Sus scrofa GGA2, Golgi associated, gamma adaptin ear containing, ARF binding protein 2 [A0A5G2QBR5]

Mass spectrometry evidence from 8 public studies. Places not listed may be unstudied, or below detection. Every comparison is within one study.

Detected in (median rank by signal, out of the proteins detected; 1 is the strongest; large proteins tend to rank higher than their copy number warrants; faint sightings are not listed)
* pancreatic ductal organoids; #2400 of 8300 (1 study)
* pancreas; #2400 of 6000 (1 study)
* granulosa cells; #2100 of 4300 (1 study)
* left ventricle; #2400 of 5000 (1 study)
* right ventricle; #2600 of 5000 (1 study)
* left atrium; #2800 of 5200 (1 study)
* right atrium; #3000 of 5200 (1 study)
* lung; #3300 of 6100 (1 study)
* caudate nucleus; #3400 of 5100 (1 study)
* liver; #3700 of 5600 (1 study)

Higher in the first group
* skeletal muscle (tibialis cranialis) of 3.5-month-old pigs; Duchenne muscular dystrophy model (DMD exon 52 deletion) vs wild type: quantified only in DMD (n=3)